Schizosaccharomyces pombe hip3 – Histone transcription regulator 3 homolog [P87315]

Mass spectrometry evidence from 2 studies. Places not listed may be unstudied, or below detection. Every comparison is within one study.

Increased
  phosphate-free medium for 8 h vs before starvation, in Schizosaccharomyces pombe whole-cell lysates: 1.3×
  phosphate-free medium for 12 h vs before starvation, in Schizosaccharomyces pombe whole-cell lysates: 1.6×
  phosphate-free medium for 24 h vs before starvation, in Schizosaccharomyces pombe whole-cell lysates: 1.9×

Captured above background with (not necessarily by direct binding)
  Hap2-GFP pull-down vs untagged control, in anti-GFP pull-downs from fission yeast cells: 200× (n=3)
  Ino80-3HA pull-down vs untagged control, in anti-HA pull-downs from fission yeast cells: quantified only in Ino80-HA bait (n=3)